== Caenorhabditis elegans Ubiquinol-cytochrome-c reductase complex assembly factor 2 (CELE_Y48A5A.3) [G4SP89] ==

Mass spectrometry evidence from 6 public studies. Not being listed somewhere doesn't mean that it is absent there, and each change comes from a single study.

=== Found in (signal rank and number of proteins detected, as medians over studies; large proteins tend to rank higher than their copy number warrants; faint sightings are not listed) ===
• whole body [rank 2600 of 5000 (2 studies, 2500 to 2800)]
• young adult [rank 2800 of 5200 (2 studies, 2000 to 3500)]
• whole organism [rank 2700 of 3800 (1 study)]
• whole animal [rank 3700 of 6000 (1 study)]